== CCR4 (CCR4-Not complex 3'-5'-exoribonuclease subunit Ccr4) in Saccharomyces cerevisiae ==

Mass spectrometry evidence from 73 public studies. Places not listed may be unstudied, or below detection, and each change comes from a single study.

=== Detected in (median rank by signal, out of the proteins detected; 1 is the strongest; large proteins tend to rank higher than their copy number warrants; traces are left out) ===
- meiotic cells: no. 1100 of 2600 (1 study)
- cultured cells: no. 1300 of 3300 (65 studies, middle half 1100 to 1600)
- colonies: no. 1200 of 2500 (1 study)

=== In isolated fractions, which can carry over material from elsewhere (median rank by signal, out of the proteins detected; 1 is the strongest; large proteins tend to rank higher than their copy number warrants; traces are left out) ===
- cultured cells, crude membranes: no. 540 of 3500 (1 study)
- cultured cells, nucleus: no. 560 of 3400 (1 study)
- cultured cells, ribosomes: no. 480 of 1900 (1 study)
- cultured cells, ER membranes, Rtn1 immunoisolation: no. 630 of 2300 (1 study)
- cultured cells, chromatin: no. 920 of 4600 (1 study)
- cultured cells, carbonate-washed membranes: no. 840 of 2900 (1 study)
- cultured cells, insoluble fraction: no. 940 of 3300 (1 study)

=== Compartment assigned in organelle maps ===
- cytosol: yeast cells

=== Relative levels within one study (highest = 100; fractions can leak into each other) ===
- fractions of cultured cells: crude membranes 100, carbonate-washed membranes 69, ER membranes, Rtn1 immunoisolation 59, whole 46
- fractions of cultured cells: 12,000 g pellet 100, 6,000 g pellet 97, 78,000 g pellet 93, 24,000 g pellet 91, down to cytosol 36

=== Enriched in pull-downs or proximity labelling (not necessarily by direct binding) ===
- GFP-trap pull-downs from Saccharomyces cerevisiae W303 cells | Mcm4-GFP pull-down vs untagged control, both untreated | 4.4-fold (n=4)
- GFP-trap pull-downs from Saccharomyces cerevisiae W303 cells | Mcm4-GFP pull-down vs untagged control, both with MMS | 3.2-fold (n=3)
- anti-V5 pull-downs of V5-Pdr3 from W303 yeast cells vs anti-V5 pull-downs from W303 yeast cells (no V5 tag control) | V5-Pdr3 pull-down vs untagged control, both under import stress | quantified only in import stress (n=2)

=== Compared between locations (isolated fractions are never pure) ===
- Saccharomyces cerevisiae cells expressing Elo3 bait grown in SCD complete medium | Elo3-isolated ER membranes vs whole cell lysate | 1.6-fold higher (n=3)
- Saccharomyces cerevisiae cells expressing Rtn1 bait grown in SCD complete medium | Rtn1-isolated ER membranes vs whole cell lysate | 1.8-fold higher (n=3)

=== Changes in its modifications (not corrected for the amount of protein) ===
- S278 phosphorylation (P31384): Saccharomyces cerevisiae cells grown in synthetic dextrose complete medium | rim15 deletion vs wild type, both treated with rapamycin for 1 h | 3.5-fold higher (n=3)
- S278 phosphorylation (P31384): Saccharomyces cerevisiae cells grown in synthetic dextrose complete medium | rapamycin for 1 h vs untreated, in npr1 deletion cells | 6.8-fold lower (n=3)
- S278 phosphorylation (P31384): Saccharomyces cerevisiae wild-type cells grown in synthetic dextrose complete medium | nitrogen starvation vs exponential growth, wild type | 1.6-fold lower (n=6)
- S278 phosphorylation (P31384): Saccharomyces cerevisiae BY4741 cells | starvation vs exponential growth | 18-fold lower (n=2)
- S309 phosphorylation (P31384): Saccharomyces cerevisiae BY4741 cells | starvation vs exponential growth | 2.3-fold higher (n=2)
- T270 phosphorylation (P31384): Saccharomyces cerevisiae wild-type cells grown in synthetic dextrose complete medium | nitrogen starvation vs exponential growth, wild type | 4.1-fold higher (n=6)
- T270 phosphorylation (P31384): Saccharomyces cerevisiae BY4741 cells | starvation vs exponential growth | 2.7-fold higher (n=2)
- T282 phosphorylation (P31384): Saccharomyces cerevisiae cells grown in synthetic dextrose complete medium | rapamycin for 1 h vs untreated, in npr1 deletion cells | 4.6-fold lower (n=3)
- T282 phosphorylation (P31384): Saccharomyces cerevisiae wild-type cells grown in synthetic dextrose complete medium | nitrogen starvation vs exponential growth, wild type | 2.4-fold lower (n=6)
- T282 phosphorylation (P31384): Saccharomyces cerevisiae BY4741 cells | starvation vs exponential growth | 9-fold lower (n=2)
- T285 phosphorylation (P31384): Saccharomyces cerevisiae BY4741 cells | starvation vs exponential growth | quantified only in Exponential (n=2)
- T33 phosphorylation (P31384): Saccharomyces cerevisiae BY4741 cells | starvation vs exponential growth | 3.1-fold lower (n=2)